Lsr – Lipolysis-stimulated lipoprotein receptor, Mus musculus

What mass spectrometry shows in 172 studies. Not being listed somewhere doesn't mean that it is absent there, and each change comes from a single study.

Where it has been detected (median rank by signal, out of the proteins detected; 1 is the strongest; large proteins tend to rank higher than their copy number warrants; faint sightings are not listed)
tear fluid; #570 of 1300 (2 studies, 340 to 790)
adipose tissue; #1500 of 6500 (1 study)
late 2-cell embryo; #1400 of 5200 (2 studies, 1200 to 1500)
hepatoma cells; #1800 of 8600 (1 study)
hepatocytes; #1400 of 5300 (4 studies, 980 to 2000)
orthotopic ovarian tumor; #590 of 930 (1 study)
ascites; #770 of 1500 (2 studies, 630 to 910)
pancreatic cancer organoids; #1500 of 5100 (1 study)
late 1-cell embryo; #1500 of 5200 (2 studies, 1400 to 1600)
pancreatic cancer cells; #1800 of 7100 (1 study)
MIN6 cells; #2000 of 8300 (1 study)
blastocyst; #1700 of 5200 (2 studies, 1300 to 2000)
MII oocytes; #1700 of 5200 (2 studies, 1600 to 1700)
embryo; #1700 of 5400 (2 studies, 750 to 2700)
intestinal epithelial cells; #2100 of 7300 (1 study)
liver; #1900 of 5200 (73 studies, middle half 1500 to 2600)
brain endothelial cells; #1800 of 4300 (5 studies, 1100 to 3000)
ileum; #2100 of 6100 (1 study)
gastric epithelial cells; #1800 of 4400 (1 study)
intestinal organoids; #1900 of 4600 (3 studies, 1700 to 2700)
AML12 cells; #1800 of 4100 (3 studies, 1700 to 2500)
Hepa 1-6 cells; #2300 of 6100 (2 studies, 2100 to 2400)
small intestine epithelium; #2000 of 4200 (2 studies)
primary hepatocytes; #2100 of 4900 (2 studies, 2000 to 2300)
kidney tubules; #2400 of 6100 (2 studies, 2000 to 2700)
jejunum; #2500 of 5400 (3 studies, 1600 to 4200)
Paneth cells (Mus musculus with Salmonella enterica); #2300 of 4600 (1 study)
saliva; #1800 of 2700 (1 study)
intestine; #3100 of 7800 (2 studies, 3000 to 3200)
distal colon; #2700 of 6000 (1 study)
Paneth cells; #2500 of 4600 (1 study)
stomach; #3300 of 7700 (3 studies, 2900 to 5800)
lung adenocarcinoma cells; #2800 of 5500 (1 study)
forearm bone; #3000 of 6400 (1 study)
iKras PDAC cells; #3000 of 5100 (1 study)
mIMCD-3 cells; #3000 of 5100 (2 studies, 2500 to 3500)
pelvis; #3300 of 6100 (1 study)
kidney medullary cells; #2700 of 4200 (1 study)
small intestine; #3300 of 6000 (2 studies, 1800 to 4800)
femur; #3400 of 6200 (1 study)
colon epithelial cells; #3300 of 5800 (4 studies, 2400 to 4300)
testis; #4000 of 8400 (3 studies, 3600 to 5900)
LM3 cells; #3300 of 5800 (1 study)
intestinal crypts; #2800 of 4100 (1 study)
embryonic stem cells; #3400 of 5800 (4 studies, 1700 to 4400)
pancreatic islets; #3500 of 5900 (5 studies, 29 to 3600)
Th2 cells; #3900 of 7100 (1 study)
posterior presomitic mesoderm; #4000 of 7400 (1 study)
large intestine; #4000 of 7300 (1 study)
MutuDC cells; #3800 of 6400 (1 study)
gastruloids; #3600 of 5500 (1 study)
small cell lung cancer cells; #3700 of 5700 (1 study)
CGR8 cells; #3800 of 6000 (1 study)
colon; #4000 of 6800 (2 studies, 2400 to 5700)
forebrain; #4300 of 7600 (1 study)
kidney; #4100 of 6700 (10 studies, middle half 3500 to 4800)
pancreas; #4300 of 7400 (2 studies, 4000 to 4700)
proximal colon; #3900 of 5900 (1 study)
MH22a cells; #4200 of 6300 (1 study)
brain; #4100 of 6000 (5 studies, 870 to 6300)
somites; #4600 of 7500 (1 study)
anterior presomitic mesoderm; #4700 of 7500 (1 study)
spinal cord macrophages; #5300 of 8400 (1 study)
lung; #5400 of 8400 (5 studies, 3800 to 6200)

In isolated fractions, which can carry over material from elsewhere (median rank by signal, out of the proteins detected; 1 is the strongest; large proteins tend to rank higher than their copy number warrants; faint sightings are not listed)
prostate organoids, culture medium; #49 of 310 (1 study)
8661 pancreatic cancer cells, culture medium; #370 of 2600 (1 study)
TKE2 cells, extracellular vesicles; #250 of 1200 (1 study)
pancreatic cancer cells, culture medium; #770 of 2800 (1 study)
liver, nuclear extract; #1600 of 6500 (1 study)
brain microvessels, microvascular fragments; #1900 of 9100 (1 study)

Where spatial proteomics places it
plasma membrane; liver, E14TG2a cells

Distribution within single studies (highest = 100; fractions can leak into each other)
liver 100, kidney 45, brain 17
blastocyst 100, 4-cell embryo 90, late 2-cell embryo 78, MII oocytes 70, down to morula 49
liver 100, kidney 43, brain 26
small intestine 100, liver 81, stomach 61, kidney 38, down to gonadal adipose tissue 23
fractions of neural stem cells: nucleus 100, whole 74, cytosol 40
fractions of 4T1 cells: small extracellular vesicles 100, motile vesicles 17, large extracellular vesicles 9, blebbisomes 8, down to 2800 g pellet 6

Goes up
cycloheximide (9 h) vs untreated (9 h) — cultured early preimplantation embryos of mice — 2.1× (n=2)
48 h of epiblast-like cell induction vs untreated — mouse embryonic stem cells (E14TG2a) differentiated towards epiblast-like cells — 4.3× (n=4)
72 h of epiblast-like cell induction vs untreated — mouse embryonic stem cells (E14TG2a) differentiated towards epiblast-like cells — 6.5× (n=4)
48 h vs 0 h — mouse embryonic stem cell-derived gastruloids — 1.8× (n=3)
72 h vs 0 h — mouse embryonic stem cell-derived gastruloids — 2.8× (n=3)
96 h vs 0 h — mouse embryonic stem cell-derived gastruloids — 2.6× (n=3)
120 h vs 0 h — mouse embryonic stem cell-derived gastruloids — 2.3× (n=3)
4 weeks vs 1 week of age — liver of C57BL/6J mice — 2.5× (n=10)
bafilomycin A1 vs mock — MutuDC dendritic cell line from mouse — 1.7× (n=3)

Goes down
8-cell embryo vs 4-cell embryo — mouse oocytes and preimplantation embryos — 1.6× (n=3)
4 weeks vs 1 week of age — brain of C57BL/6J mice — 2.3× (n=9)
CD3/CD28 activation for 48 h vs non-stimulated, empty vector — primary CD4+ T cells from mice transduced with an empty vector — 1.6× (n=4)
pexidartinib (PLX3397) microglia depletion vs untreated control — cerebrospinal fluid of 3-month-old C57BL/6J mice — 1.8× (n=9)
CYLD-deficient vs wild-type, day 4 of reprogramming — mouse embryonic fibroblasts and early iPSC colonies during reprogramming with Yamanaka factors — 2× (n=3)
DEN-induced tumor vs saline-treated liver — mitochondria isolated from liver of adult C3H/HeJ mice — 2× (n=8)
Apc/Smad4 intestinal cancer cachexia vs wild-type littermates, females — liver of C57BL/6N-background mice — 1.4× (n=2)
hepatocyte Tsc1 knockout with RagA GTP vs wild type — livers of adult female mice after 24 h fasting — 1.3× (n=4)
liver-specific Lonp1 knockout vs wild type — liver of mice — 2.6× (n=3)
CpG vs mock — MutuDC dendritic cell line from mouse — 1.6× (n=3)
BB94 vs DMSO — conditioned medium of cultured pancreatic cancer cells derived from KPCP mouse tumors — 1.6× (n=3)
24 h 2D culture of primary hepatocytes vs whole liver — primary hepatocytes isolated from liver of adult male C57BL/6NTac mice and 2D-cultured vs liver of adult male C57BL/6NTac mice — 1.8× (n=8)

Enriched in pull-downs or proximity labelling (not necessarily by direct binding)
APEX2-CDK3 proximity labeling vs control AAV — biotin-phenol proximity-labeled streptavidin pull-downs from AAV-infected primary mouse cortical neurons — quantified only in APEX2-CDK3 (n=3)
cilia-targeted BioID2 vs BioID2 alone, both wild type — streptavidin pull-downs from biotin-labelled mouse IMCD3 cells — 2.7× (n=6, technical repeats)
TRF2 ChIP vs IgG ChIP — ChIP pull-downs of crosslinked chromatin from mouse liver — 2.3× (n=4)
ZDHHC20 Y181G vs wild-type ZDHHC20, both with C18-Bz palmitate probe — probe-labelled protein pull-downs from mouse PDA530 Met pancreatic cancer cells overexpressing ZDHHC20 — 6.8× (n=4)

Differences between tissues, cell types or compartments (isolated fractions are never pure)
MoVes vs small EVs — extracellular vesicles from mouse 4T1 breast cancer cells — 5.4× lower (n=3)
MoVes vs large EVs — extracellular vesicles from mouse 4T1 breast cancer cells — 1.6× higher (n=3)
isolated brain endothelial cells vs full brain tissue — Mus musculus — 37× higher (n=4)
kidney vs brain — Mus musculus — 2.6× higher (n=2)
kidney vs brain — Mus musculus — 1.7× higher (n=2)
kidney vs liver, ZT4 — Mus musculus nuclear extract — 2.8× lower (n=3)
kidney vs liver, ZT7 — Mus musculus nuclear extract — 5.2× lower (n=3)
kidney vs liver, ZT10 — Mus musculus nuclear extract — 6.3× lower (n=3)
liver vs brain — Mus musculus — 5.8× higher (n=2)
liver vs brain — Mus musculus — 3.9× higher (n=2)
lung vs liver, ZT7 — Mus musculus nuclear extract — 11× lower (n=3)
lung vs liver, ZT10 — Mus musculus nuclear extract — 8.9× lower (n=3)
nucleus vs cytosol — mouse neural stem cells — 2.4× higher (n=4)

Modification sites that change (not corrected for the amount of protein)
S308 phosphorylation (Q99KG5): 72 h of epiblast-like cell induction vs untreated — mouse embryonic stem cells (E14TG2a) differentiated towards epiblast-like cells — quantified only in 72 h (n=4)
S313 phosphorylation (Q99KG5): 72 h of epiblast-like cell induction vs untreated — mouse embryonic stem cells (E14TG2a) differentiated towards epiblast-like cells — 8.2× higher (n=4)
S314 phosphorylation (Q99KG5): 72 h of epiblast-like cell induction vs untreated — mouse embryonic stem cells (E14TG2a) differentiated towards epiblast-like cells — 4.2× higher (n=4)
S325 phosphorylation (Q99KG5): 72 h of epiblast-like cell induction vs untreated — mouse embryonic stem cells (E14TG2a) differentiated towards epiblast-like cells — quantified only in 72 h (n=4)
S328 phosphorylation (Q99KG5): 72 h of epiblast-like cell induction vs untreated — mouse embryonic stem cells (E14TG2a) differentiated towards epiblast-like cells — quantified only in 72 h (n=4)
S407 phosphorylation (Q99KG5): 32 °C vs 37 °C, both in 350 mOsm/l medium — quiescent primary lung fibroblasts from mice, grown to confluence in culture — 1.6× higher (n=2)
S436 phosphorylation (Q99KG5): 72 h of epiblast-like cell induction vs untreated — mouse embryonic stem cells (E14TG2a) differentiated towards epiblast-like cells — 4.3× higher (n=4)
S436 phosphorylation (Q99KG5): long-acting glucagon analogue vs vehicle, chow diet — liver of mice — 2.1× higher (n=4)
S436 phosphorylation (Q99KG5): 32 °C vs 37 °C, both in 350 mOsm/l medium — quiescent primary lung fibroblasts from mice, grown to confluence in culture — 1.6× higher (n=2)
S455 phosphorylation (Q99KG5): 32 °C vs 37 °C, both in 350 mOsm/l medium — quiescent primary lung fibroblasts from mice, grown to confluence in culture — 2× higher (n=2)
S473 phosphorylation (Q99KG5): 72 h of epiblast-like cell induction vs untreated — mouse embryonic stem cells (E14TG2a) differentiated towards epiblast-like cells — 3.7× higher (n=4)
S473 phosphorylation (Q99KG5): 32 °C vs 37 °C, both in 350 mOsm/l medium — quiescent primary lung fibroblasts from mice, grown to confluence in culture — 1.4× higher (n=2)
S588 and/or S591 phosphorylation (Q99KG5): 72 h of epiblast-like cell induction vs untreated — mouse embryonic stem cells (E14TG2a) differentiated towards epiblast-like cells — 2.5× higher (n=4)